== Whole-cell proteome of human MCF-7 breast cancer cells after 24 h of FGF2 compared with untreated cells (rows 1–223 of 671) ==

FGF2, also called basic FGF, binds and activates several fibroblast growth factor receptors with the help of heparan sulfate. Receptor activation switches on the RAS–RAF–MEK–ERK and PI3K–AKT pathways. Here, luminal, oestrogen-receptor-positive MCF-7 breast cancer cells were exposed to FGF2 for 24 hours and their protein content was compared with unstimulated cells harvested at the same time.

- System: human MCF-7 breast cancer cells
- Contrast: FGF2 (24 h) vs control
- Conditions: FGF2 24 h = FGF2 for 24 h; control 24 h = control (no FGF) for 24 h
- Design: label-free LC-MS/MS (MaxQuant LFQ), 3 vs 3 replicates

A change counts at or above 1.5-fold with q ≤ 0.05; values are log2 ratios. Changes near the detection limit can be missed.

Of 4264 proteins compared, 464 were higher and 207 lower in “FGF2 24 h” than in “control 24 h”.

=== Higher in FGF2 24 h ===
- Neurosecretory protein VGF (VGF)	+11.9, 3/3 agree, q=2e-06
- BAR/IMD domain-containing adapter protein 2-like 1 (BAIAP2L1)	+6.2, 3/3 agree, q=7e-05
- Anterior gradient protein 2 homolog (AGR2)	+5.2, 3/3 agree, q=0.0003
- Clusterin (CLU)	+4.0, 3/3 agree, q=3e-07
- Low-density lipoprotein receptor (LDLR)	+3.8, 3/3 agree, q=0.0007
- Syntenin-1 (SDCBP)	+3.3, 3/3 agree, q=3e-07
- Sodium bicarbonate cotransporter 3 (SLC4A7)	+3.2, 3/3 agree, q=0.0004
- TATA element modulatory factor (TMF1)	+3.2, 3/3 agree, q=2e-06
- Tropomyosin alpha-1 chain (TPM1)	+3.2, 3/3 agree, q=1e-05
- Cyclin-dependent kinase inhibitor 1 (CDKN1A)	+3.1, 3/3 agree, q=7e-07
- Zyxin (ZYX)	+3.0, 3/3 agree, q=3e-07
- HLA class I histocompatibility antigen, A alpha chain (HLA-A)	+2.8, 3/3 agree, q=7e-05
- Palladin (PALLD)	+2.8, 3/3 agree, q=4e-07
- LIM and cysteine-rich domains protein 1 (LMCD1)	+2.7, 3/3 agree, q=6e-05
- Suppressor of IKBKE 1 (SIKE1)	+2.7, 3/3 agree, q=0.004
- Rho GDP-dissociation inhibitor 2 (ARHGDIB)	+2.7, 3/3 agree, q=8e-07
- Protein transport protein Sec24D (SEC24D)	+2.6, 3/3 agree, q=5e-06
- Microtubule-associated protein 1 light chain 3 beta 2 (MAP1LC3B2/MAP1LC3B/MAP1LC3A)	+2.6, 3/3 agree, q=5e-05
- Tubulin beta-3 chain (TUBB3)	+2.6, 3/3 agree, q=4e-06
- Protein S100-A14 (S100A14)	+2.5, 3/3 agree, q=7e-06
- Integrin alpha-V (ITGAV)	+2.4, 3/3 agree, q=4e-07
- Paxillin (PXN)	+2.3, 3/3 agree, q=4e-07
- Growth/differentiation factor 15 (GDF15)	+2.3, 3/3 agree, q=0.0006
- Mitotic interactor and substrate of PLK1 (MISP)	+2.3, 3/3 agree, q=1e-05
- HLA class I histocompatibility antigen, C alpha chain (HLA-C)	+2.2, 3/3 agree, q=3e-05
- Interferon-related developmental regulator 1 (IFRD1)	+2.2, 3/3 agree, q=0.0001
- Calretinin (CALB2)	+2.0, 3/3 agree, q=4e-05
- B-cell lymphoma/leukemia 10 (BCL10)	+1.9, 3/3 agree, q=5e-06
- Protein S100-A4 (S100A4)	+1.9, 3/3 agree, q=2e-06
- Thrombospondin-1 (THBS1)	+1.9, 3/3 agree, q=3e-06
- BTB/POZ domain-containing protein KCTD5 (KCTD5)	+1.9, 3/3 agree, q=0.0003
- FH1/FH2 domain-containing protein 1 (FHOD1)	+1.9, 3/3 agree, q=1e-05
- Male-enhanced antigen 1 (MEA1)	+1.9, 3/3 agree, q=1e-05
- Sulfiredoxin-1 (SRXN1)	+1.8, 3/3 agree, q=2e-06
- Filamin-A (FLNA)	+1.8, 3/3 agree, q=4e-07
- Plastin-2 (LCP1)	+1.8, 3/3 agree, q=3e-07
- Integrin alpha-2 (ITGA2)	+1.7, 3/3 agree, q=1e-06
- Protein pelota homolog (PELO)	+1.7, 3/3 agree, q=6e-05
- Probable RNA-binding protein EIF1AD (EIF1AD)	+1.7, 3/3 agree, q=1e-05
- Sodium-coupled neutral amino acid symporter 2 (SLC38A2)	+1.7, 3/3 agree, q=2e-05
- Integrin beta-6 (ITGB6)	+1.6, 3/3 agree, q=0.02
- A-kinase anchor protein 13 (AKAP13)	+1.6, 3/3 agree, q=0.0003
- Protein S100-A10 (S100A10)	+1.6, 3/3 agree, q=4e-05
- Hexokinase-2 (HK2)	+1.6, 3/3 agree, q=0.0001
- Integrin beta-1 (ITGB1)	+1.5, 3/3 agree, q=8e-06
- Hydroxymethylglutaryl-CoA synthase, cytoplasmic (HMGCS1)	+1.5, 3/3 agree, q=6e-06
- Sodium/potassium-transporting ATPase subunit beta-1 (ATP1B1)	+1.5, 3/3 agree, q=6e-06
- Spartin (SPART)	+1.5, 3/3 agree, q=0.0003
- Protein LTV1 homolog (LTV1)	+1.5, 3/3 agree, q=0.0001
- Inositol polyphosphate 4-phosphatase type II (INPP4B)	+1.5, 3/3 agree, q=2e-06
- C-Maf-inducing protein (CMIP)	+1.5, 3/3 agree, q=3e-05
- Homer protein homolog 1 (HOMER1)	+1.5, 3/3 agree, q=0.001
- Receptor-type tyrosine-protein phosphatase kappa (PTPRK)	+1.5, 3/3 agree, q=7e-05
- Gelsolin (GSN)	+1.5, 3/3 agree, q=3e-05
- Armadillo repeat-containing X-linked protein 3 (ARMCX3)	+1.5, 3/3 agree, q=7e-05
- Glutaminase kidney isoform, mitochondrial (GLS)	+1.4, 3/3 agree, q=4e-05
- Peripheral plasma membrane protein CASK (CASK)	+1.4, 3/3 agree, q=0.002
- KH domain-containing RNA-binding protein QKI (QKI)	+1.4, 3/3 agree, q=0.0002
- CD59 glycoprotein (CD59)	+1.4, 3/3 agree, q=0.0001
- Paraneoplastic antigen Ma1 (PNMA1)	+1.4, 3/3 agree, q=0.0005
- Gamma-tubulin complex component 3 (TUBGCP3)	+1.4, 2/2 agree, q=0.0004
- Peroxisomal carnitine O-octanoyltransferase (CROT)	+1.4, 3/3 agree, q=0.002
- Protein S100-A16 (S100A16)	+1.4, 3/3 agree, q=8e-07
- Translation initiation factor eIF2 assembly protein (CDC123)	+1.4, 3/3 agree, q=3e-05
- NGFI-A-binding protein 2 (NAB2)	+1.4, 3/3 agree, q=0.0001
- Serine/threonine-protein phosphatase 6 regulatory subunit 1 (PPP6R1)	+1.3, 3/3 agree, q=0.0003
- Trophoblast glycoprotein (TPBG)	+1.3, 3/3 agree, q=4e-05
- Anion exchange protein 2 (SLC4A2)	+1.3, 3/3 agree, q=0.0004
- Sequestosome-1 (SQSTM1)	+1.3, 3/3 agree, q=5e-06
- SH3 domain-binding glutamic acid-rich-like protein 3 (SH3BGRL3)	+1.3, 3/3 agree, q=7e-06
- FAS-associated death domain protein (FADD)	+1.2, 3/3 agree, q=0.004
- Trefoil factor 1 (TFF1)	+1.2, 3/3 agree, q=5e-06
- Protein S100-A6 (S100A6)	+1.2, 3/3 agree, q=0.001
- AF4/FMR2 family member 4 (AFF4)	+1.2, 3/3 agree, q=0.0002

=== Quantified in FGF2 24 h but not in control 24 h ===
- Protein S100-A2 (S100A2)	3/3 replicates
- Amphiregulin (AREG)	3/3 replicates
- Protein transport protein Sec61 subunit beta (SEC61B)	3/3 replicates
- Transcription factor JunB (JUNB)	3/3 replicates
- MAPK-interacting and spindle-stabilizing protein-like (MAPK1IP1L)	3/3 replicates
- Tubulin alpha-4A chain (TUBA4A)	3/3 replicates
- Matrix Gla protein (MGP)	3/3 replicates
- Tumor necrosis factor alpha-induced protein 8 (TNFAIP8)	3/3 replicates
- Galanin peptides (GAL)	3/3 replicates
- Laminin subunit beta-3 (LAMB3)	3/3 replicates
- RNA-binding motif, single-stranded-interacting protein 1 (RBMS1)	3/3 replicates
- CD63 antigen (CD63)	3/3 replicates
- Plasminogen activator inhibitor 1 (SERPINE1)	3/3 replicates
- Stromelysin-2 (MMP10)	3/3 replicates
- Pleckstrin homology-like domain family A member 2 (PHLDA2)	3/3 replicates
- E3 ubiquitin-protein ligase Praja-2 (PJA2)	3/3 replicates
- Metalloproteinase inhibitor 1 (TIMP1)	3/3 replicates
- Serpin B8 (SERPINB8)	3/3 replicates
- Radiation-inducible immediate-early gene IEX-1 (IER3)	3/3 replicates
- Coiled-coil domain-containing protein 32 (CCDC32)	3/3 replicates
- Charged multivesicular body protein 4c (CHMP4C)	3/3 replicates
- NEDD4-binding protein 3 (N4BP3)	3/3 replicates
- Semaphorin-7A (SEMA7A)	3/3 replicates
- ERBB receptor feedback inhibitor 1 (ERRFI1)	3/3 replicates
- Serpin B5 (SERPINB5)	3/3 replicates
- Laminin subunit gamma-2 (LAMC2)	3/3 replicates
- DnaJ homolog subfamily A member 4 (DNAJA4)	3/3 replicates
- Synaptosomal-associated protein 25 (SNAP25)	3/3 replicates
- Synaptophysin (SYP)	3/3 replicates
- Microtubule-associated protein 1B (MAP1B)	3/3 replicates
- Membrane-associated guanylate kinase, WW and PDZ domain-containing protein 1 (MAGI1)	3/3 replicates
- Iron-sulfur cluster assembly 1 homolog, mitochondrial (ISCA1)	3/3 replicates
- Protein-arginine deiminase type-3 (PADI3)	3/3 replicates
- COMM domain-containing protein 6 (COMMD6)	3/3 replicates
- CCAAT/enhancer-binding protein beta (CEBPB)	3/3 replicates
- UPF0690 protein C1orf52 (C1orf52)	3/3 replicates
- Syntenin-2 (SDCBP2)	3/3 replicates
- Immunoglobulin superfamily member 1 (IGSF1)	3/3 replicates
- Carboxypeptidase E (CPE)	3/3 replicates
- mRNA decay activator protein ZFP36L1 (ZFP36L1)	3/3 replicates
- Breast cancer anti-estrogen resistance protein 3 (BCAR3)	3/3 replicates
- Vacuolar-sorting protein SNF8 (SNF8)	3/3 replicates
- Pleckstrin-2 (PLEK2)	3/3 replicates
- Uncharacterized protein KIAA0513 (KIAA0513)	3/3 replicates
- AMSH-like protease (STAMBPL1)	3/3 replicates
- Cyclin-dependent kinase 4 inhibitor B (CDKN2B/CDKN2A)	3/3 replicates
- LIM domain only protein 7 (LMO7)	3/3 replicates
- Endothelial protein C receptor (PROCR)	3/3 replicates
- Transmembrane and ubiquitin-like domain-containing protein 2 (TMUB2)	3/3 replicates
- Transcription factor Jun (JUN)	3/3 replicates
- Alpha-1,6-mannosyl-glycoprotein 2-beta-N-acetylglucosaminyltransferase (MGAT2)	3/3 replicates
- Sestrin-2 (SESN2)	3/3 replicates
- Calpain-2 catalytic subunit (CAPN2)	3/3 replicates
- Nuclear factor of activated T-cells, cytoplasmic 2 (NFATC2)	3/3 replicates
- Urokinase plasminogen activator surface receptor (PLAUR)	3/3 replicates
- Protein S100-A3 (S100A3)	3/3 replicates
- Ectonucleotide pyrophosphatase/phosphodiesterase family member 1 (ENPP1)	3/3 replicates
- Interstitial collagenase (MMP1)	3/3 replicates
- AN1-type zinc finger protein 5 (ZFAND5)	3/3 replicates
- Tumor necrosis factor receptor superfamily member 11B (TNFRSF11B)	3/3 replicates
- Septin-10 (SEPTIN10)	3/3 replicates
- AP-3 complex subunit beta-2 (AP3B2)	3/3 replicates
- UDP-glucuronic acid decarboxylase 1 (UXS1)	3/3 replicates
- Vasorin (VASN)	3/3 replicates
- Upstream stimulatory factor 1 (USF1)	3/3 replicates
- Centrosomal protein 15 (CEP15)	3/3 replicates
- Integrin alpha-5 (ITGA5)	3/3 replicates
- SEC14-like protein 1 (SEC14L1)	3/3 replicates
- Matrix metalloproteinase-9 (MMP9)	3/3 replicates
- Ephrin type-A receptor 2 (EPHA2)	3/3 replicates
- Neuropilin-1 (NRP1)	3/3 replicates
- Interferon-stimulated gene 20 kDa protein (ISG20)	3/3 replicates
- Olfactomedin-like protein 3 (OLFML3)	3/3 replicates
- U3 small nucleolar RNA-associated protein 18 homolog (UTP18)	3/3 replicates
- Pleckstrin homology-like domain family A member 1 (PHLDA1)	3/3 replicates

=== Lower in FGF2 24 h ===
- FRAS1-related extracellular matrix protein 2 (FREM2)	-3.2, 3/3 agree, q=8e-06
- PCNA-associated factor (PCLAF)	-2.5, 2/2 agree, q=9e-05
- Insulin-like growth factor-binding protein 5 (IGFBP5)	-2.3, 3/3 agree, q=5e-05
- Programmed cell death protein 4 (PDCD4)	-2.0, 3/3 agree, q=6e-06
- Thymidine kinase, cytosolic (TK1)	-2.0, 3/3 agree, q=5e-05
- CCHC-type zinc finger nucleic acid binding protein (CNBP)	-1.8, 3/3 agree, q=0.004
- Uracil-DNA glycosylase (UNG)	-1.6, 3/3 agree, q=0.0002
- Kinesin-like protein KIF23 (KIF23)	-1.5, 3/3 agree, q=6e-06
- Targeting protein for Xklp2 (TPX2)	-1.5, 3/3 agree, q=0.0002
- E3 ubiquitin-protein ligase UHRF1 (UHRF1)	-1.5, 2/2 agree, q=0.003
- Histone H1.10 (H1-10)	-1.5, 3/3 agree, q=0.0003
- Histone H1.2 (H1-2)	-1.4, 3/3 agree, q=0.002
- Phosphatidylinositol 3,4,5-trisphosphate-dependent Rac exchanger 1 protein (PREX1)	-1.4, 3/3 agree, q=3e-05
- Histone H1.0 (H1-0)	-1.3, 3/3 agree, q=0.001
- Histone H1.5 (H1-5)	-1.3, 3/3 agree, q=0.003
- DNA topoisomerase 2-alpha (TOP2A)	-1.3, 3/3 agree, q=4e-05
- Transcription factor AP-2 gamma (TFAP2C)	-1.3, 2/2 agree, q=0.0005
- ATP-dependent RNA helicase DHX30 (DHX30)	-1.2, 3/3 agree, q=0.0004
- Immunoglobulin superfamily member 3 (IGSF3)	-1.2, 3/3 agree, q=0.0006
- Chromosome alignment-maintaining phosphoprotein 1 (CHAMP1)	-1.2, 3/3 agree, q=5e-05
- Nephronectin (NPNT)	-1.2, 3/3 agree, q=0.0003
- Dihydrofolate reductase (DHFR)	-1.2, 3/3 agree, q=0.0001
- Lymphoid-specific helicase (HELLS)	-1.1, 3/3 agree, q=0.0001
- Transcription elongation factor A protein 3 (TCEA3)	-1.1, 2/2 agree, q=0.0007
- Pogo transposable element with ZNF domain (POGZ)	-1.1, 2/2 agree, q=0.001
- Rac GTPase-activating protein 1 (RACGAP1)	-1.1, 3/3 agree, q=6e-05
- GDNF family receptor alpha-1 (GFRA1)	-1.1, 3/3 agree, q=4e-05
- Transcription intermediary factor 1-alpha (TRIM24)	-1.1, 2/2 agree, q=0.0002
- Endonuclease III-like protein 1 (NTHL1)	-1.1, 3/3 agree, q=0.0003
- Cell division control protein 45 homolog (CDC45)	-1.1, 2/2 agree, q=0.009
- Branched-chain-amino-acid aminotransferase, mitochondrial (BCAT2)	-1.1, 3/3 agree, q=0.0001
- Bax inhibitor 1 (TMBIM6)	-1.0, 3/3 agree, q=0.0007
- Epoxide hydrolase 1 (EPHX1)	-1.0, 3/3 agree, q=0.0001
- Transcription intermediary factor 1-beta (TRIM28)	-1.0, 3/3 agree, q=0.0002
- 2-methoxy-6-polyprenyl-1,4-benzoquinol methylase, mitochondrial (COQ5)	-1.0, 3/3 agree, q=0.0003
- Ribonuclease H2 subunit A (RNASEH2A)	-1.0, 3/3 agree, q=0.0003
- 12S rRNA N(4)-cytidine methyltransferase METTL15 (METTL15)	-1.0, 2/2 agree, q=0.005
- Eukaryotic elongation factor 2 kinase (EEF2K)	-1.0, 3/3 agree, q=0.0002
- Band 4.1-like protein 5 (EPB41L5)	-1.0, 3/3 agree, q=3e-05
- Epithelial splicing regulatory protein 2 (ESRP2)	-1.0, 2/2 agree, q=0.002
- Receptor-type tyrosine-protein phosphatase F (PTPRF)	-1.0, 3/3 agree, q=3e-05
- Lysine-specific demethylase 3B (KDM3B)	-1.0, 3/3 agree, q=0.004
- Trans-acting T-cell-specific transcription factor GATA-3 (GATA3)	-1.0, 3/3 agree, q=0.001
- E3 ubiquitin-protein ligase RBX1 (RBX1)	-1.0, 3/3 agree, q=0.0003
- Sterile alpha motif domain-containing protein 1 (SAMD1)	-1.0, 3/3 agree, q=0.0003
- DNA ligase 1 (LIG1)	-0.9, 3/3 agree, q=0.0002
- Calmodulin-regulated spectrin-associated protein 3 (CAMSAP3)	-0.9, 3/3 agree, q=0.0003
- Methionine--tRNA ligase, mitochondrial (MARS2)	-0.9, 2/2 agree, q=0.04
- Malonate--CoA ligase ACSF3, mitochondrial (ACSF3)	-0.9, 3/3 agree, q=0.0002
- Transcription elongation factor A protein-like 4 (TCEAL4)	-0.9, 3/3 agree, q=0.003
- Transcriptional repressor protein YY1 (YY1)	-0.9, 3/3 agree, q=0.003
- Grainyhead-like protein 2 homolog (GRHL2)	-0.9, 3/3 agree, q=0.0001
- [Pyruvate dehydrogenase (acetyl-transferring)] kinase isozyme 3, mitochondrial (PDK3)	-0.9, 2/2 agree, q=0.002
- Heterochromatin protein 1-binding protein 3 (HP1BP3)	-0.9, 3/3 agree, q=0.0002
- Very-long-chain (3R)-3-hydroxyacyl-CoA dehydratase 3 (HACD3)	-0.9, 3/3 agree, q=0.0006
- Guanine nucleotide-binding protein G(q) subunit alpha (GNAQ)	-0.9, 3/3 agree, q=0.0003
- Unconventional myosin-Ic (MYO1C)	-0.9, 3/3 agree, q=0.0001
- Kinesin-like protein KIF2C (KIF2C)	-0.9, 2/2 agree, q=0.02
- Ankyrin repeat and LEM domain-containing protein 2 (ANKLE2)	-0.9, 3/3 agree, q=0.002
- Cyclin-dependent kinase 1 (CDK1)	-0.9, 3/3 agree, q=5e-05
- Mitochondrial ribonuclease P catalytic subunit (PRORP)	-0.9, 3/3 agree, q=0.006
- Thiol S-methyltransferase TMT1A (TMT1A)	-0.9, 2/2 agree, q=0.003
- PDZ and LIM domain protein 5 (PDLIM5)	-0.9, 2/2 agree, q=0.002
- CWF19-like protein 1 (CWF19L1)	-0.9, 3/3 agree, q=0.0003
- Nuclear factor 1 C-type (NFIC)	-0.9, 3/3 agree, q=0.0002
- Tyrosine-protein kinase BAZ1B (BAZ1B)	-0.9, 3/3 agree, q=0.0002
- Inactive tyrosine-protein kinase 7 (PTK7)	-0.8, 3/3 agree, q=0.0002
- Cytochrome c oxidase subunit 1 (MT-CO1)	-0.8, 2/2 agree, q=0.01
- 2-oxoadipate dehydrogenase complex component E1 (DHTKD1)	-0.8, 3/3 agree, q=0.0002
- Endosome/lysosome-associated apoptosis and autophagy regulator 1 (ELAPOR1)	-0.8, 3/3 agree, q=0.0004
- Chromogranin-A (CHGA)	-0.8, 3/3 agree, q=0.004
- Methanethiol oxidase (SELENBP1)	-0.8, 3/3 agree, q=5e-05
- Neural cell adhesion molecule 2 (NCAM2)	-0.8, 3/3 agree, q=0.0005
- Chromodomain-helicase-DNA-binding protein 3 (CHD3)	-0.8, 3/3 agree, q=0.01

Many induced proteins are classic targets of ERK signalling, including VGF, JunB, amphiregulin, PAI-1 (SERPINE1), GDF15 and the cell-cycle inhibitor p21 (CDKN1A). Focal-adhesion and cytoskeletal proteins such as paxillin, zyxin, palladin, tropomyosin-1 and integrin alpha-V also rise. DNA replication and mitosis proteins (TK1, PCLAF, TOP2A, UHRF1, TPX2, KIF23) and several linker histones fall, together with the epithelial transcription factors TFAP2C and GRHL2, which fits slower proliferation and a partial shift away from the luminal epithelial state.